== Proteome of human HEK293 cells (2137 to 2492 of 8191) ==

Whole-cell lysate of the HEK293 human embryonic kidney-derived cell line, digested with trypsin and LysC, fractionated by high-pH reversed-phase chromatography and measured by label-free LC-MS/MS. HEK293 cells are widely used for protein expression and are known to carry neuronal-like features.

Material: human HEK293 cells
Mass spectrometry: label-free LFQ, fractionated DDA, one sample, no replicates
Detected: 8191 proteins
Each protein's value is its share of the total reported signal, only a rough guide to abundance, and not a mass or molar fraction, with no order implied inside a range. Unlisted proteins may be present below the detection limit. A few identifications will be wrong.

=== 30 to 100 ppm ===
symbol,protein_name
AARSD1,Alanyl-tRNA editing protein Aarsd1
AATF,Protein AATF
ABI1,Abl interactor 1
ACAD11,Acyl-CoA dehydrogenase family member 11
ACADSB,"Short/branched chain specific acyl-CoA dehydrogenase, mitochondrial"
ACOT1,Acyl-coenzyme A thioesterase 1
ACOT9,"Acyl-coenzyme A thioesterase 9, mitochondrial"
ACTR1B,Beta-centractin
AK6,Adenylate kinase isoenzyme 6
AKAP1,"A-kinase anchor protein 1, mitochondrial"
AKAP13,A-kinase anchor protein 13
AKAP8,A-kinase anchor protein 8
ALDH16A1,Aldehyde dehydrogenase family 16 member A1
ANK3,Ankyrin-3
ANKFY1,Rabankyrin-5
ANKLE2,Ankyrin repeat and LEM domain-containing protein 2
ANKRD17,Ankyrin repeat domain-containing protein 17
ANXA3,Annexin A3
AP3M1,AP-3 complex subunit mu-1
ARFGAP2,ADP-ribosylation factor GTPase-activating protein 2
ARGLU1,Arginine and glutamate-rich protein 1
ARHGAP1,Rho GTPase-activating protein 1
ARHGAP35,Rho GTPase-activating protein 35
ARHGEF7,Rho guanine nucleotide exchange factor 7
ASH2L,Set1/Ash2 histone methyltransferase complex subunit ASH2
ATG3,Ubiquitin-like-conjugating enzyme ATG3
ATM,Serine-protein kinase ATM
ATP6V0A1,V-type proton ATPase 116 kDa subunit a 1
ATRX,Transcriptional regulator ATRX
ATXN2,Ataxin 2
B4DE59,"cDNA FLJ60424, highly similar to Junction plakoglobin"
BCAT1,"Branched-chain-amino-acid aminotransferase, cytosolic"
BICD2,Protein bicaudal D homolog 2
BRCC3,Lys-63-specific deubiquitinase BRCC36
BRK1,Protein BRICK1
CASK,Peripheral plasma membrane protein CASK
CBR3,Carbonyl reductase [NADPH] 3
CCDC22,Coiled-coil domain-containing protein 22
CCDC50,Coiled-coil domain-containing protein 50
CCDC88A,Girdin
CCS,Copper chaperone for superoxide dismutase
CD2BP2,CD2 antigen cytoplasmic tail-binding protein 2
CDC23,Cell division cycle protein 23 homolog
CDC42BPB,Serine/threonine-protein kinase MRCK beta
CDK6,Cyclin-dependent kinase 6
CENPV,Centromere protein V
CEP43,Centrosomal protein 43
CERS2,Ceramide synthase 2
CGGBP1,CGG triplet repeat-binding protein 1
CGN,Cingulin
CHAF1A,Chromatin assembly factor 1 subunit A
CHAF1B,Chromatin assembly factor 1 subunit B
CHCHD2/CHCHD2P9,Coiled-coil-helix-coiled-coil-helix domain-containing protein 2
CHD8,Chromodomain-helicase-DNA-binding protein 8
CHP1,Calcineurin B homologous protein 1
CIAO1,Probable cytosolic iron-sulfur protein assembly protein CIAO1
CIAO2B,Cytosolic iron-sulfur assembly component 2B
CISD1,CDGSH iron-sulfur domain-containing protein 1
CKAP2,Cytoskeleton-associated protein 2
CLCC1,Chloride channel CLIC-like protein 1
CMSS1,Protein CMSS1
CNOT3,CCR4-NOT transcription complex subunit 3
COA3,"Cytochrome c oxidase assembly factor 3 homolog, mitochondrial"
COPS8,COP9 signalosome complex subunit 8
COQ8A,"Atypical kinase COQ8A, mitochondrial"
CREBBP,CREB-binding protein
CRTAP,Cartilage-associated protein
CSNK1A1/CSNK1A1L,Casein kinase I isoform alpha
CTNNB1,Catenin beta-1
CTPS2,CTP synthase 2
CUL5,Cullin-5
CWC27,Spliceosome-associated protein CWC27 homolog
CWF19L1,CWF19-like protein 1
CYC1,"Cytochrome c1, heme protein, mitochondrial"
DCK,Deoxycytidine kinase
DCP1A,mRNA-decapping enzyme 1A
DCPS,m7GpppX diphosphatase
DCTN3,Dynactin subunit 3
DDX31,ATP-dependent DNA helicase DDX31
DDX51,ATP-dependent RNA helicase DDX51
DDX52,Probable ATP-dependent RNA helicase DDX52
DHCR24,Delta(24)-sterol reductase
DHX29,ATP-dependent RNA helicase DHX29
DHX8,ATP-dependent RNA helicase DHX8
DIAPH2,Protein diaphanous homolog 2
DKFZp667P103,Splicing regulatory glutamine/lysine-rich protein 1
DNAAF10,Dynein axonemal assembly factor 10
DNAJC3,DnaJ homolog subfamily C member 3
DNPEP,Aspartyl aminopeptidase
DPP9,Dipeptidyl peptidase 9
DR1,Protein Dr1
DRAP1,Dr1-associated corepressor
DSG2,Desmoglein-2
DTD1,D-aminoacyl-tRNA deacylase 1
DUS3L,tRNA-dihydrouridine(47) synthase [NAD(P)(+)]-like
EEF1A2,Elongation factor 1-alpha 2
EEFSEC,Selenocysteine-specific elongation factor
EIF2B5,Translation initiation factor eIF2B subunit epsilon
ELP3,Elongator complex protein 3
ERCC6L,DNA excision repair protein ERCC-6-like
ERI3,ERI1 exoribonuclease 3
ESF1,ESF1 homolog
ETFDH,"Electron transfer flavoprotein-ubiquinone oxidoreductase, mitochondrial"
EXOC5,Exocyst complex component 5
EXOC7,Exocyst complex component 7
EXOSC8,Exosome complex component RRP43
FAHD1,"Oxaloacetate tautomerase FAHD1, mitochondrial"
FDFT1,Squalene synthase
FECH,"Ferrochelatase, mitochondrial"
FILIP1L,Filamin A-interacting protein 1-like
FKBP15,FK506-binding protein 15
FKBP8,Peptidyl-prolyl cis-trans isomerase
FKBP9,Peptidyl-prolyl cis-trans isomerase FKBP9
FNTA,Protein farnesyltransferase/geranylgeranyltransferase type-1 subunit alpha
FRG1,Protein FRG1
FTH1,Ferritin heavy chain
GABPA,GA-binding protein alpha chain
GAK,Cyclin-G-associated kinase
GCC2,GRIP and coiled-coil domain-containing protein 2
GCLC,Glutamate--cysteine ligase catalytic subunit
GLYR1,Cytokine-like nuclear factor N-PAC
GMFB,Glia maturation factor beta
GMPPB,Mannose-1-phosphate guanylyltransferase catalytic subunit beta
GNA11,Guanine nucleotide-binding protein subunit alpha-11
GNAI3,Guanine nucleotide-binding protein G(i) subunit alpha-3
GNPDA1,Glucosamine-6-phosphate deaminase 1
GOLGA2,Golgin subfamily A member 2
GPX1,Glutathione peroxidase 1
GTF2B,Transcription initiation factor IIB
GTF3C3,General transcription factor 3C polypeptide 3
GTPBP1,GTP-binding protein 1
GUK1,Guanylate kinase
GYG1,Glycogenin-1
GYS1,"Glycogen [starch] synthase, muscle"
H1-3,Histone H1.3
H3-3A/H3-5,Histone H3.3
H3BN98,40S ribosomal protein S15a
HEATR3,HEAT repeat-containing protein 3
HEXIM1,Protein HEXIM1
HGS,Hepatocyte growth factor-regulated tyrosine kinase substrate
HIBADH,"3-hydroxyisobutyrate dehydrogenase, mitochondrial"
HIP1,Huntingtin-interacting protein 1
HIP1R,Huntingtin-interacting protein 1-related protein
HSP90AB4P,Putative heat shock protein HSP 90-beta 4
HSPA14,Heat shock 70 kDa protein 14
HSPBP1,Hsp70-binding protein 1
IKBIP,Inhibitor of nuclear factor kappa-B kinase-interacting protein
ILK,Scaffold protein ILK
ILVBL,2-hydroxyacyl-CoA lyase 2
IMMT,MICOS complex subunit MIC60
IMP3,U3 small nucleolar ribonucleoprotein protein IMP3
IMP4,U3 small nucleolar ribonucleoprotein protein IMP4
INF2,Inverted formin-2
INTS1,Integrator complex subunit 1
IRGQ,Immunity-related GTPase family Q protein
JUP,Junction plakoglobin
KIAA0415,KIAA0415 gene product
KIF22,Kinesin-like protein KIF22
KIF23,Kinesin-like protein KIF23
KLC4,Kinesin light chain 4
KYAT3,Kynurenine--oxoglutarate transaminase 3
LAMC1,Laminin subunit gamma-1
LAMTOR3,Ragulator complex protein LAMTOR3
LARP4B,La-related protein 4B
LARS2,"Leucine--tRNA ligase, mitochondrial"
LCLAT1,Lysocardiolipin acyltransferase 1
LEMD3,Inner nuclear membrane protein Man1
LEO1,RNA polymerase-associated protein LEO1
LLGL1,Lethal(2) giant larvae protein homolog 1
LSG1,Large subunit GTPase 1 homolog
LSM12,Protein LSM12
LSM3,U6 snRNA-associated Sm-like protein LSm3
LYPLA2,Acyl-protein thioesterase 2
LYRM7,Complex III assembly factor LYRM7
MACROD1,ADP-ribose glycohydrolase MACROD1
MAD1L1,Mitotic spindle assembly checkpoint protein MAD1
MAP1S,Microtubule-associated protein 1S
MAP2K1,Dual specificity mitogen-activated protein kinase kinase 1
MAPK14,Mitogen-activated protein kinase 14
MAPK1IP1L,MAPK-interacting and spindle-stabilizing protein-like
MARK2,Serine/threonine-protein kinase MARK2
MEPCE,7SK snRNA methylphosphate capping enzyme
METTL1,tRNA (guanine-N(7)-)-methyltransferase
MICALL1,MICAL-like protein 1
MIX23,Protein MIX23
MORF4L1,Mortality factor 4-like protein 1
MPRIP,Myosin phosphatase Rho interacting protein
MRPL17,Large ribosomal subunit protein bL17m
MRPL42,Large ribosomal subunit protein mL42
MRPL44,Large ribosomal subunit protein mL44
MRPL45,Large ribosomal subunit protein mL45
MRPL46,Large ribosomal subunit protein mL46
MRPL48,Large ribosomal subunit protein mL48
MRPL58,Large ribosomal subunit protein mL62
MRPL9,Large ribosomal subunit protein bL9m
MRPS18A,Large ribosomal subunit protein mL66
MRPS28,Small ribosomal subunit protein bS1m
MRPS35,Small ribosomal subunit protein mS35
MRPS6,Small ribosomal subunit protein bS6m
MSH3,DNA mismatch repair protein Msh3
MSI1,RNA-binding protein Musashi homolog 1
MSI2,RNA-binding protein Musashi homolog 2
MTX2,Metaxin-2
MXRA7,Matrix-remodeling-associated protein 7
MYO18A,Unconventional myosin-XVIIIa
MYO1E,Unconventional myosin-Ie
NAPRT,Nicotinate phosphoribosyltransferase
NBN,Nibrin
NCOR1,Nuclear receptor corepressor 1
NDRG1,Protein NDRG1
NDUFA12,NADH dehydrogenase [ubiquinone] 1 alpha subcomplex subunit 12
NDUFA2,NADH dehydrogenase [ubiquinone] 1 alpha subcomplex subunit 2
NDUFAF4,NADH dehydrogenase [ubiquinone] 1 alpha subcomplex assembly factor 4
NDUFB4,NADH dehydrogenase [ubiquinone] 1 beta subcomplex subunit 4
NDUFB5,"NADH dehydrogenase [ubiquinone] 1 beta subcomplex subunit 5, mitochondrial"
NDUFS4,"NADH dehydrogenase [ubiquinone] iron-sulfur protein 4, mitochondrial"
NDUFS5,NADH dehydrogenase [ubiquinone] iron-sulfur protein 5
NDUFS7,"NADH dehydrogenase [ubiquinone] iron-sulfur protein 7, mitochondrial"
NDUFS8,"NADH dehydrogenase [ubiquinone] iron-sulfur protein 8, mitochondrial"
NELFCD,Negative elongation factor C/D
NEMF,Ribosome quality control complex subunit NEMF
NFS1,Cysteine desulfurase
NGDN,Neuroguidin
NLE1,Notchless protein homolog 1
NLN,"Neurolysin, mitochondrial"
NOL10,Nucleolar protein 10
NOL9,Polynucleotide 5'-hydroxyl-kinase NOL9
NOVA2,RNA-binding protein Nova-2
NSA2,Ribosome biogenesis protein NSA2 homolog
NT5C,"5'(3')-deoxyribonucleotidase, cytosolic type"
NT5DC2,5'-nucleotidase domain-containing protein 2
NUDCD1,NudC domain-containing protein 1
NUP58,Nucleoporin p58/p45
OGFOD1,Prolyl 3-hydroxylase OGFOD1
OSBPL9,Oxysterol-binding protein-related protein 9
PAK4,Serine/threonine-protein kinase PAK 4
PALLD,Palladin
PALM2AKAP2,PALM2 and AKAP2 fusion
PC,"Pyruvate carboxylase, mitochondrial"
PCID2,PCI domain-containing protein 2
PCYT1A,Choline-phosphate cytidylyltransferase A
PDLIM7,PDZ and LIM domain protein 7
PHKA1,"Phosphorylase b kinase regulatory subunit alpha, skeletal muscle isoform"
PHPT1,14 kDa phosphohistidine phosphatase
PI4KA,Phosphatidylinositol 4-kinase alpha
PICALM,Phosphatidylinositol-binding clathrin assembly protein
PIK3R4,Phosphoinositide 3-kinase regulatory subunit 4
PMM2,Phosphomannomutase 2
POLE3,DNA polymerase epsilon subunit 3
POLR1E,DNA-directed RNA polymerase I subunit RPA49
POLR1G,DNA-directed RNA polymerase I subunit RPA34
POLRMT,"DNA-directed RNA polymerase, mitochondrial"
PPP1R10,Serine/threonine-protein phosphatase 1 regulatory subunit 10
PPP1R2,PPP1R2 protein
PPP6R1,Serine/threonine-protein phosphatase 6 regulatory subunit 1
PRC1,Protein regulator of cytokinesis 1
PREPL,Prolyl endopeptidase-like
PRKCD,Protein kinase C delta type
PRKRA,Interferon-inducible double-stranded RNA-dependent protein kinase activator A
PSMF1,Proteasome inhibitor PI31 subunit
PTGES2,Prostaglandin E synthase 2
PTPN13,Tyrosine-protein phosphatase non-receptor type 13
PYM1,Partner of Y14 and mago
QRICH1,Transcriptional regulator QRICH1
QTRT2,Queuine tRNA-ribosyltransferase accessory subunit 2
RAB13,Ras-related protein Rab-13
RAB21,Ras-related protein Rab-21
RAB9A,Ras-related protein Rab-9A
RADX,RPA-related protein RADX
RBBP6,E3 ubiquitin-protein ligase RBBP6
RBFOX2/RBFOX1,RNA binding protein fox-1 homolog 2
RBM22,Pre-mRNA-splicing factor RBM22
RBM34,RNA-binding protein 34
RBM6,RNA-binding protein 6
RCL1,RNA 3'-terminal phosphate cyclase-like protein
RDH11,Retinol dehydrogenase 11
RER1,Protein RER1
REXO2,"Oligoribonuclease, mitochondrial"
REXO4,RNA exonuclease 4
RHEB,GTP-binding protein Rheb
RHOT2,Mitochondrial Rho GTPase 2
RIC8A,Chaperone Ric-8A
RIOX2,Ribosomal oxygenase 2
RLIG1,RNA ligase 1
RNF114,E3 ubiquitin-protein ligase RNF114
RNF2,E3 ubiquitin-protein ligase RING2
RNMT,mRNA cap guanine-N(7) methyltransferase
RPRD1A,Regulation of nuclear pre-mRNA domain-containing protein 1A
RRAS2,Ras-related protein R-Ras2
RRP7A,Ribosomal RNA-processing protein 7 homolog A
SCAF11,Protein SCAF11
SCD,Stearoyl-CoA desaturase
SDAD1,Protein SDA1 homolog
SEC24A,Protein transport protein Sec24A
SEC24B,Protein transport protein Sec24B
SEH1L,Nucleoporin SEH1
SEPHS1,"Selenide, water dikinase 1"
SETX,Probable helicase senataxin
SFN,14-3-3 protein sigma
SH3BGRL,Adapter SH3BGRL
SLC12A2,Solute carrier family 12 member 2
SLC25A22,Mitochondrial glutamate carrier 1
SLC25A4,ADP/ATP translocase 1
SLC27A4,Long-chain fatty acid transport protein 4
SMARCD1,SWI/SNF-related matrix-associated actin-dependent regulator of chromatin subfamily D member 1
SMG1,Serine/threonine-protein kinase SMG1
SOWAHC,Ankyrin repeat domain-containing protein SOWAHC
SPART,Spartin
SPCS2,Signal peptidase complex subunit 2
STIM1,Stromal interaction molecule 1
STRN4,Striatin-4
STT3B,Dolichyl-diphosphooligosaccharide--protein glycosyltransferase subunit STT3B
STXBP3,Syntaxin-binding protein 3
SUZ12,Polycomb protein SUZ12
SWAP70,Switch-associated protein 70
TAB1,TGF-beta-activated kinase 1 and MAP3K7-binding protein 1
TACO1,Translational activator of cytochrome c oxidase 1
TERF2IP,Telomeric repeat-binding factor 2-interacting protein 1
THOC5,THO complex subunit 5
TKFC,Triokinase/FMN cyclase
TM9SF2,Transmembrane 9 superfamily member 2
TMED4,Transmembrane emp24 domain-containing protein 4
TMEM97,Sigma intracellular receptor 2
TOR1AIP2,Torsin-1A-interacting protein 2
TPP1,Tripeptidyl-peptidase 1
TSG101,Tumor susceptibility gene 101 protein
TST,Thiosulfate sulfurtransferase
TTC19,"Tetratricopeptide repeat protein 19, mitochondrial"
TTC4,Tetratricopeptide repeat protein 4
TXNDC9,Thioredoxin domain-containing protein 9
UBE2E2,Ubiquitin-conjugating enzyme E2 E2
UBE2Z,Ubiquitin-conjugating enzyme E2 Z
UBE4A,Ubiquitin conjugation factor E4 A
UBE4B,Ubiquitin conjugation factor E4 B
UBFD1,Ubiquitin domain-containing protein UBFD1
UBLCP1,Ubiquitin-like domain-containing CTD phosphatase 1
UBR7,Putative E3 ubiquitin-protein ligase UBR7
UCK2,Uridine-cytidine kinase 2
UFC1,Ubiquitin-fold modifier-conjugating enzyme 1
UPF3B,Regulator of nonsense transcripts 3B
UQCRH/UQCRHL,"Cytochrome b-c1 complex subunit 6, mitochondrial"
UQCRQ,Cytochrome b-c1 complex subunit 8
USP47,Ubiquitin carboxyl-terminal hydrolase 47
USP48,Ubiquitin carboxyl-terminal hydrolase 48
UTP11,Probable U3 small nucleolar RNA-associated protein 11
UTP3,Something about silencing protein 10
VPS36,Vacuolar protein-sorting-associated protein 36
VPS45,Vacuolar protein sorting-associated protein 45
WDR44,WD repeat-containing protein 44
WDR70,WD repeat-containing protein 70
WIZ,WIZ zinc finger
XPC,DNA repair protein complementing XP-C cells
YES1,Tyrosine-protein kinase Yes
ZC3H4,Zinc finger CCCH domain-containing protein 4
ZC3H7A,Zinc finger CCCH domain-containing protein 7A
ZCCHC8,Zinc finger CCHC domain-containing protein 8